## Drosophila melanogaster Barrier-to-autointegration factor (baf)

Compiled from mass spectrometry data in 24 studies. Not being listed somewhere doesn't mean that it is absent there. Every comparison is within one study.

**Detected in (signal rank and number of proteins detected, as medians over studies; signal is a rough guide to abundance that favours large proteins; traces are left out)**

* S2R+ cells: rank 800 of 4200 (1 study)
* preblastoderm embryo extract: rank 690 of 2500 (1 study)
* larva: rank 1000 of 5100 (2 studies, 950 to 1100)
* testis: rank 1100 of 5700 (1 study)
* prepupa: rank 1200 of 6900 (1 study)
* female reproductive tract: rank 660 of 1700 (1 study)
* whole body: rank 1200 of 3100 (3 studies, 710 to 4300)
* male accessory gland: rank 930 of 1500 (1 study)
* head: rank 1800 of 4600 (4 studies, 450 to 4300)
* midgut: rank 1300 of 2400 (1 study)
* flight muscle: rank 1400 of 2200 (1 study)

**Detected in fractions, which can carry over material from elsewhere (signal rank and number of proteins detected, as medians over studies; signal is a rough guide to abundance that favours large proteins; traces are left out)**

* L2-4 cells, final pellet: rank 62 of 3300 (1 study)
* L2-4 cells, chromatin: rank 85 of 3400 (1 study)
* S2 cells, lipid droplets: rank 260 of 4100 (1 study)
* Kc167 cells, nucleus: rank 250 of 3600 (1 study)
* L2-4 cells, cytoplasm: rank 310 of 3300 (1 study)
* embryo, nucleus: rank 330 of 3600 (1 study)
* L2-4 cells, soluble nuclear extract: rank 410 of 3800 (1 study)
* L2-4 cells, membranes: rank 620 of 3900 (1 study)

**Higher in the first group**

* indirect flight muscles of adult Drosophila melanogaster; salm knockdown vs wild type: 2.1× (n=2)

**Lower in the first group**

* dissected guts of adult male Drosophila melanogaster; P. entomophila infection (6 h) vs uninfected: 1.8× (n=5)
* dissected guts of adult male Drosophila melanogaster; P. entomophila infection (16 h) vs uninfected: 1.9× (n=5)
* whole third instar Drosophila melanogaster larvae; heterozygous atg2 mutation vs mtDNA mutator alone: 1.5× (n=4)

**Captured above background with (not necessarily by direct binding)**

* anti-GFP pull-downs from embryos of Drosophila melanogaster; ORC2-GFP pull-down vs Oregon R control pull-down: quantified only in ORC2-GFP (n=3)
* anti-FLAG pull-downs from Drosophila melanogaster ovaries; H2A.Z-FlagHA pull-down vs control pull-down: quantified only in H2A.Z bait (n=3)
* nucleic acid affinity pull-downs from lysates of Drosophila melanogaster S2 cells; double-stranded ISD vs single-stranded ISD DNA: 11× (n=3)
* anti-HA pull-downs from wing imaginal discs of third-instar Drosophila melanogaster larvae; SmD3::HA pull-down vs no-tag control: 3.5× (n=4)